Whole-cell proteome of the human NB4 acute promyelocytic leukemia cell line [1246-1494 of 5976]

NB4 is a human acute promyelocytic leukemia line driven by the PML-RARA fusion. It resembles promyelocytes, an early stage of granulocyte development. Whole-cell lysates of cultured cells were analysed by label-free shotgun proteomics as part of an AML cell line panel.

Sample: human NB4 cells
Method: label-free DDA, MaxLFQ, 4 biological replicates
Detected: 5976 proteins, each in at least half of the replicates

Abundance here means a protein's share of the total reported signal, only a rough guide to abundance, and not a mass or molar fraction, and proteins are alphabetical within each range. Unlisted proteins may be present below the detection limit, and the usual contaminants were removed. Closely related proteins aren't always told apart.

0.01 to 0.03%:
ACADM (Medium-chain specific acyl-CoA dehydrogenase, mitochondrial) [P11310]
ACO1 (Cytoplasmic aconitate hydratase) [P21399]
ACOT7 (Cytosolic acyl coenzyme A thioester hydrolase) [O00154]
ACSL3 (Fatty acid CoA ligase Acsl3) [O95573]
ACSL4 (Long-chain-fatty-acid--CoA ligase 4) [O60488]
ACTR1B (Beta-centractin) [P42025]
ACY1 (Aminoacylase-1) [Q03154]
ADNP (Activity-dependent neuroprotector homeobox protein) [Q9H2P0]
AHCTF1 (Protein ELYS) [Q8WYP5]
AKAP17A (A-kinase anchor protein 17A) [Q02040]
ALDH16A1 (Aldehyde dehydrogenase family 16 member A1) [Q8IZ83]
ALDH2 (Aldehyde dehydrogenase, mitochondrial) [P05091]
AP1G1 (AP-1 complex subunit gamma-1) [O43747]
AP1M1 (AP-1 complex subunit mu-1) [Q9BXS5]
APOBR (Apolipoprotein B receptor) [Q0VD83]
ARFGEF1 (Brefeldin A-inhibited guanine nucleotide-exchange protein 1) [Q9Y6D6]
ARGLU1 (Arginine and glutamate-rich protein 1) [Q9NWB6]
ARHGAP35 (Rho GTPase-activating protein 35) [Q9NRY4]
ARHGEF1 (Rho guanine nucleotide exchange factor 1) [Q92888]
ATAD1 (Outer mitochondrial transmembrane helix translocase) [Q8NBU5]
ATP13A1 (Endoplasmic reticulum transmembrane helix translocase) [Q9HD20]
ATP2A3 (Sarcoplasmic/endoplasmic reticulum calcium ATPase 3) [Q93084]
ATP2B4 (Plasma membrane calcium-transporting ATPase 4) [P23634]
ATP5MG (ATP synthase F(0) complex subunit g, mitochondrial) [O75964]
BOP1 (Ribosome biogenesis protein BOP1) [Q14137]
BRD4 (Bromodomain-containing protein 4) [O60885]
BYSL (Bystin) [Q13895]
C9orf78 (Splicing factor C9orf78) [Q9NZ63]
CARHSP1 (Calcium-regulated heat-stable protein 1) [Q9Y2V2]
CARS1 (Cysteine--tRNA ligase, cytoplasmic) [P49589]
CCDC9 (Coiled-coil domain-containing protein 9) [Q9Y3X0]
CDK11B/CDK11A (Cyclin-dependent kinase 11B) [P21127]
CDK12 (Cyclin-dependent kinase 12) [Q9NYV4]
CENPF (Centromere protein F) [P49454]
CHAMP1 (Chromosome alignment-maintaining phosphoprotein 1) [Q96JM3]
CHTOP (Chromatin target of PRMT1 protein) [Q9Y3Y2]
CISD2 (CDGSH iron-sulfur domain-containing protein 2) [Q8N5K1]
CLASP2 (CLIP-associating protein 2) [O75122]
CLEC11A (C-type lectin domain family 11 member A) [Q9Y240]
CLIC4 (Chloride intracellular channel protein 4) [Q9Y696]
CLIP1 (CAP-Gly domain-containing linker protein 1) [P30622]
CLNS1A (Methylosome subunit pICln) [P54105]
CLPX (ATP-dependent clpX-like chaperone, mitochondrial) [O76031]
CNP (2',3'-cyclic-nucleotide 3'-phosphodiesterase) [P09543]
COPE (Coatomer subunit epsilon) [O14579]
COX17 (Cytochrome c oxidase copper chaperone) [Q14061]
COX6B1 (Cytochrome c oxidase subunit 6B1) [P14854]
COX6C (Cytochrome c oxidase subunit 6C) [P09669]
CPD (Carboxypeptidase D) [O75976]
CPOX (Oxygen-dependent coproporphyrinogen-III oxidase, mitochondrial) [P36551]
CSK (Tyrosine-protein kinase CSK) [P41240]
CSNK2A2 (Casein kinase II subunit alpha') [P19784]
CYFIP1 (Cytoplasmic FMR1-interacting protein 1) [Q7L576]
DAZAP1 (DAZ-associated protein 1) [Q96EP5]
DBN1 (Drebrin) [Q16643]
DCXR (L-xylulose reductase) [Q7Z4W1]
DDX27 (Probable ATP-dependent RNA helicase DDX27) [Q96GQ7]
DDX39A (ATP-dependent RNA helicase DDX39A) [O00148]
DDX47 (Probable ATP-dependent RNA helicase DDX47) [Q9H0S4]
DDX50 (ATP-dependent RNA helicase DDX50) [Q9BQ39]
DNAAF5 (Dynein axonemal assembly factor 5) [Q86Y56]
DPYSL2 (Dihydropyrimidinase-related protein 2) [Q16555]
DYNC1I2 (Cytoplasmic dynein 1 intermediate chain 2) [Q13409]
DYNLL1 (Dynein light chain 1, cytoplasmic) [P63167]
EIF2AK2 (Interferon-induced, double-stranded RNA-activated protein kinase) [P19525]
EIF4A2 (Eukaryotic initiation factor 4A-II) [Q14240]
EMC1 (ER membrane protein complex subunit 1) [Q8N766]
ETFB (Electron transfer flavoprotein subunit beta) [P38117]
FADS2 (Acyl-CoA 6-desaturase) [O95864]
FAM120A (Constitutive coactivator of PPAR-gamma-like protein 1) [Q9NZB2]
FAM98B (Protein FAM98B) [Q52LJ0]
FDFT1 (Squalene synthase) [P37268]
FKBP8 (Peptidyl-prolyl cis-trans isomerase FKBP8) [Q14318]
GAK (Cyclin-G-associated kinase) [O14976]
GALK1 (Galactokinase) [P51570]
GAPVD1 (GTPase-activating protein and VPS9 domain-containing protein 1) [Q14C86]
GATAD2A (Transcriptional repressor p66-alpha) [Q86YP4]
GBF1 (Golgi-specific brefeldin A-resistance guanine nucleotide exchange factor 1) [Q92538]
GGCT (Gamma-glutamylcyclotransferase) [O75223]
GGH (Gamma-glutamyl hydrolase) [Q92820]
GIT2 (ARF GTPase-activating protein GIT2) [Q14161]
GNB2 (Guanine nucleotide-binding protein G(I)/G(S)/G(T) subunit beta-2) [P62879]
GOLGA3 (Golgin subfamily A member 3) [Q08378]
GORASP2 (Golgi reassembly-stacking protein 2) [Q9H8Y8]
GPS1 (COP9 signalosome complex subunit 1) [Q13098]
GRSF1 (G-rich sequence factor 1) [Q12849]
GSTK1 (Glutathione S-transferase kappa 1) [Q9Y2Q3]
GTF2F2 (General transcription factor IIF subunit 2) [P13984]
HBS1L (HBS1-like protein) [Q9Y450]
HDAC2 (Histone deacetylase 2) [Q92769]
HDHD5 (Haloacid dehalogenase-like hydrolase domain-containing 5) [Q9BXW7]
HEXA (Beta-hexosaminidase subunit alpha) [P06865]
HNRNPLL (Heterogeneous nuclear ribonucleoprotein L-like) [Q8WVV9]
HSD17B12 (Very-long-chain 3-oxoacyl-CoA reductase) [Q53GQ0]
IGFBP2 (Insulin-like growth factor-binding protein 2) [P18065]
IK (Protein Red) [Q13123]
ILK (Scaffold protein ILK) [Q13418]
IPO9 (Importin-9) [Q96P70]
ITGA4 (Integrin alpha-4) [P13612]
ITGB1 (Integrin beta-1) [P05556]
KIF2C (Kinesin-like protein KIF2C) [Q99661]
KIF4A (Chromosome-associated kinesin KIF4A) [O95239]
KLC1 (Kinesin light chain 1) [Q07866]
LSM4 (U6 snRNA-associated Sm-like protein LSm4) [Q9Y4Z0]
M6PR (Cation-dependent mannose-6-phosphate receptor) [P20645]
MADD (MAP kinase-activating death domain protein) [Q8WXG6]
MAN2C1 (Alpha-mannosidase 2C1) [Q9NTJ4]
MARCKSL1 (MARCKS-related protein) [P49006]
MAT2B (Methionine adenosyltransferase 2 subunit beta) [Q9NZL9]
ME2 (NAD-dependent malic enzyme, mitochondrial) [P23368]
MEPCE (7SK snRNA methylphosphate capping enzyme) [Q7L2J0]
MRC2 (C-type mannose receptor 2) [Q9UBG0]
MRPL46 (Large ribosomal subunit protein mL46) [Q9H2W6]
MTX1 (Metaxin-1) [Q13505]
MYBBP1A (Myb-binding protein 1A) [Q9BQG0]
NAA10 (N-alpha-acetyltransferase 10) [P41227]
NAE1 (NEDD8-activating enzyme E1 regulatory subunit) [Q13564]
NCAPH (Condensin complex subunit 2) [Q15003]
NDUFA4 (Cytochrome c oxidase subunit NDUFA4) [O00483]
NDUFA8 (NADH dehydrogenase [ubiquinone] 1 alpha subcomplex subunit 8) [P51970]
NDUFB10 (NADH dehydrogenase [ubiquinone] 1 beta subcomplex subunit 10) [O96000]
NDUFV1 (NADH dehydrogenase [ubiquinone] flavoprotein 1, mitochondrial) [P49821]
NDUFV3 (NADH dehydrogenase [ubiquinone] flavoprotein 3, mitochondrial) [P56181]
NELFB (Negative elongation factor B) [Q8WX92]
NHP2 (H/ACA ribonucleoprotein complex subunit 2) [Q9NX24]
NIFK (MKI67 FHA domain-interacting nucleolar phosphoprotein) [Q9BYG3]
NOC4L (Nucleolar complex protein 4 homolog) [Q9BVI4]
NOL6 (Nucleolar protein 6) [Q9H6R4]
NOP14 (Nucleolar protein 14) [P78316]
NPLOC4 (Nuclear protein localization protein 4 homolog) [Q8TAT6]
NRDC (Nardilysin) [O43847]
NSUN5 (28S rRNA (cytosine-C(5))-methyltransferase) [Q96P11]
NT5C2 (Cytosolic purine 5'-nucleotidase) [P49902]
NUDT5 (ADP-sugar pyrophosphatase) [Q9UKK9]
NUP160 (Nuclear pore complex protein Nup160) [Q12769]
OCIAD1 (OCIA domain-containing protein 1) [Q9NX40]
OSBP (Oxysterol-binding protein 1) [P22059]
OSBPL8 (Oxysterol-binding protein-related protein 8) [Q9BZF1]
PAFAH1B2 (Platelet-activating factor acetylhydrolase IB subunit alpha2) [P68402]
PAFAH1B3 (Platelet-activating factor acetylhydrolase IB subunit alpha1) [Q15102]
PBRM1 (Protein polybromo-1) [Q86U86]
PDCD6 (Programmed cell death protein 6) [O75340]
PDE12 (2',5'-phosphodiesterase 12) [Q6L8Q7]
PDGFRB (Platelet-derived growth factor receptor beta) [P09619]
PDXK (Pyridoxal kinase) [O00764]
PELP1 (Proline-, glutamic acid- and leucine-rich protein 1) [Q8IZL8]
PFDN1 (Prefoldin subunit 1) [O60925]
PLOD3 (Multifunctional procollagen lysine hydroxylase and glycosyltransferase LH3) [O60568]
PLPBP (Pyridoxal phosphate homeostasis protein) [O94903]
PLRG1 (Pleiotropic regulator 1) [O43660]
PM20D2 (Xaa-Arg dipeptidase) [Q8IYS1]
POLR1A (DNA-directed RNA polymerase I subunit RPA1) [O95602]
POMP (Proteasome maturation protein) [Q9Y244]
POR (NADPH--cytochrome P450 reductase) [P16435]
PPT1 (Palmitoyl-protein thioesterase 1) [P50897]
PRKRA (Interferon-inducible double-stranded RNA-dependent protein kinase activator A) [O75569]
PRPF3 (U4/U6 small nuclear ribonucleoprotein Prp3) [O43395]
PRPF31 (U4/U6 small nuclear ribonucleoprotein Prp31) [Q8WWY3]
PSAT1 (Phosphoserine aminotransferase) [Q9Y617]
PSMB3 (Proteasome subunit beta type-3) [P49720]
PSMB4 (Proteasome subunit beta type-4) [P28070]
PSMD10 (26S proteasome non-ATPase regulatory subunit 10) [O75832]
PSMD14 (26S proteasome non-ATPase regulatory subunit 14) [O00487]
PTCD3 (Small ribosomal subunit protein mS39) [Q96EY7]
PUS7 (Pseudouridylate synthase 7 homolog) [Q96PZ0]
PXK (PX domain-containing protein kinase-like protein) [Q7Z7A4]
PYGB (Glycogen phosphorylase, brain form) [P11216]
QKI (KH domain-containing RNA-binding protein QKI) [Q96PU8]
RAB1B (Ras-related protein Rab-1B) [Q9H0U4]
RAP1GDS1 (Rap1 GTPase-GDP dissociation stimulator 1) [P52306]
RASGRP2 (RAS guanyl-releasing protein 2) [Q7LDG7]
RBM12 (RNA-binding protein 12) [Q9NTZ6]
RBM26 (RNA-binding protein 26) [Q5T8P6]
RCN2 (Reticulocalbin-2) [Q14257]
RFC1 (Replication factor C subunit 1) [P35251]
RFC3 (Replication factor C subunit 3) [P40938]
RNASEH2A (Ribonuclease H2 subunit A) [O75792]
RNASEH2B (Ribonuclease H2 subunit B) [Q5TBB1]
RNASET2 (Ribonuclease T2) [O00584]
RO60 (RNA-binding protein RO60) [P10155]
ROCK2 (Rho-associated protein kinase 2) [O75116]
RPAP3 (RNA polymerase II-associated protein 3) [Q9H6T3]
RPL37A (Ribosomal protein L37a) [M0R2L6]
RPL38 (Large ribosomal subunit protein eL38) [P63173]
RRP1 (Ribosomal RNA processing protein 1 homolog A) [P56182]
RRP1B (Ribosomal RNA processing protein 1 homolog B) [Q14684]
RTN3 (Reticulon-3) [O95197]
SAMHD1 (Deoxynucleoside triphosphate triphosphohydrolase SAMHD1) [Q9Y3Z3]
SCAMP3 (Secretory carrier-associated membrane protein 3) [O14828]
SDHB (Succinate dehydrogenase [ubiquinone] iron-sulfur subunit, mitochondrial) [P21912]
SEC23IP (SEC23-interacting protein) [Q9Y6Y8]
SERPINB1 (Leukocyte elastase inhibitor) [P30740]
SF3B4 (Splicing factor 3B subunit 4) [Q15427]
SF3B6 (Splicing factor 3B subunit 6) [Q9Y3B4]
SH3BP1 (SH3 domain-binding protein 1) [Q9Y3L3]
SIN3A (Paired amphipathic helix protein Sin3a) [Q96ST3]
SLC16A1 (Monocarboxylate transporter 1) [P53985]
SLC25A1 (Tricarboxylate transport protein, mitochondrial) [P53007]
SLC7A5 (Large neutral amino acids transporter small subunit 1) [Q01650]
SMARCD2 (SWI/SNF-related matrix-associated actin-dependent regulator of chromatin subfamily D member 2) [Q92925]
SMNDC1 (Survival of motor neuron-related-splicing factor 30) [O75940]
SNRPC (U1 small nuclear ribonucleoprotein C) [P09234]
SPART (Spartin) [Q8N0X7]
SPCS2 (Signal peptidase complex subunit 2) [Q15005]
SQOR (Sulfide:quinone oxidoreductase, mitochondrial) [Q9Y6N5]
SRI (Sorcin) [P30626]
SRSF10 (Serine/arginine-rich splicing factor 10) [O75494]
SRSF5 (Serine/arginine-rich splicing factor 5) [Q13243]
STAG2 (Cohesin subunit SA-2) [Q8N3U4]
STAT5A (Signal transducer and activator of transcription 5A) [P42229]
STAU1 (Double-stranded RNA-binding protein Staufen homolog 1) [O95793]
STK4 (Serine/threonine-protein kinase 4) [Q13043]
STOM (Stomatin) [P27105]
SUMO1 (Small ubiquitin-related modifier 1) [P63165]
SURF4 (Surfeit locus protein 4) [O15260]
SWAP70 (Switch-associated protein 70) [Q9UH65]
TAOK3 (Serine/threonine-protein kinase TAO3) [Q9H2K8]
TIMM13 (Mitochondrial import inner membrane translocase subunit Tim13) [Q9Y5L4]
TMEM109 (Voltage-gated monoatomic cation channel TMEM109) [Q9BVC6]
TP53BP1 (TP53-binding protein 1) [Q12888]
TPP1 (Tripeptidyl-peptidase 1) [O14773]
TRIM4 (E3 ubiquitin-protein ligase TRIM4) [Q9C037]
TRIP12 (E3 ubiquitin-protein ligase TRIP12) [Q14669]
TRIP13 (Pachytene checkpoint protein 2 homolog) [Q15645]
TRMT112 (Multifunctional methyltransferase subunit TRM112-like protein) [Q9UI30]
TRRAP (Transformation/transcription domain-associated protein) [Q9Y4A5]
TUBA1A (Tubulin alpha-1A chain) [Q71U36]
TXLNA (Alpha-taxilin) [P40222]
UBA3 (NEDD8-activating enzyme E1 catalytic subunit) [Q8TBC4]
UBAP2 (Ubiquitin-associated protein 2) [Q5T6F2]
UBQLN1 (Ubiquilin-1) [Q9UMX0]
UBR5 (E3 ubiquitin-protein ligase UBR5) [O95071]
UBXN1 (UBX domain-containing protein 1) [Q04323]
UCHL3 (Ubiquitin carboxyl-terminal hydrolase isozyme L3) [P15374]
USP9X (Ubiquitin carboxyl-terminal hydrolase 9X) [Q93008]
VAPB (Vesicle-associated membrane protein-associated protein B/C) [O95292]
WAPL (Wings apart-like protein homolog) [Q7Z5K2]
WDR82 (WD repeat-containing protein 82) [Q6UXN9]
YBX3 (Y-box-binding protein 3) [P16989]
YLPM1 (YLP motif-containing protein 1) [P49750]
ZNF326 (DBIRD complex subunit ZNF326) [Q5BKZ1]
ZNF638 (Zinc finger protein 638) [Q14966]

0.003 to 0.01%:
ADAM10 (Disintegrin and metalloproteinase domain-containing protein 10) [O14672]
CTSG (Cathepsin G) [P08311]
LYPLA1 (Acyl-protein thioesterase 1) [O75608]
NUP85 (Nuclear pore complex protein Nup85) [Q9BW27]
PAIP1 (Polyadenylate-binding protein-interacting protein 1) [Q9H074]
POLDIP2 (Polymerase delta-interacting protein 2) [Q9Y2S7]
TPX2 (Targeting protein for Xklp2) [Q9ULW0]